Taf1d TATA box-binding protein-associated factor RNA polymerase I subunit D in Mus musculus

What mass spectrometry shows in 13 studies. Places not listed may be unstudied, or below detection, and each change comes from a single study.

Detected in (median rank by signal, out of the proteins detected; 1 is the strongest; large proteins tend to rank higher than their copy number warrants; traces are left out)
• embryonic stem cells [no. 3400 of 6000 (4 studies, 2500 to 5200)]
• pluripotent stem cells [no. 4300 of 7000 (1 study)]
• Neuro-2a cells [no. 4900 of 7200 (2 studies, 4600 to 5200)]

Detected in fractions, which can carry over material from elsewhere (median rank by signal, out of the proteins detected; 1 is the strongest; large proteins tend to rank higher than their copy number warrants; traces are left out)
• embryonic stem cells, chromatin [no. 1700 of 6100 (2 studies, 1200 to 2200)]

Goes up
• CD3/CD28 activation for 24 h vs non-stimulated, empty vector [primary CD4+ T cells from mice transduced with an empty vector]: 1.5x (n=4)
• 72 h of epiblast-like cell induction vs untreated [mouse embryonic stem cells (E14TG2a) differentiated towards epiblast-like cells]: 1.6x (n=4)

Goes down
• FOXK1 overexpression vs empty vector, both activated with CD3/CD28 for 48 h [primary CD4+ T cells from mice transduced with a Foxk1 vector vs primary CD4+ T cells from mice transduced with an empty vector]: 2.3x (n=4)

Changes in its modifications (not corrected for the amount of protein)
• S13 phosphorylation (Q9D4V4): ruxolitinib and EPO vs EPO alone, wild-type JAK2 [mouse Ba/F3 pro-B cells expressing JAK2]: quantified only in WT RUX+EPO (n=4)
• S39 phosphorylation (Q9D4V4): quizartinib (24 h) vs untreated [mouse Ba/F3 cells expressing FLT3-ITD with the insertion in the juxtamembrane domain]: 1.7x lower (n=4)
• S39 phosphorylation (UID55221): 0.1 Gy X-rays vs unirradiated, 0.5 h after irradiation [mouse IB10 embryonic stem cells]: 2.8x lower (n=6)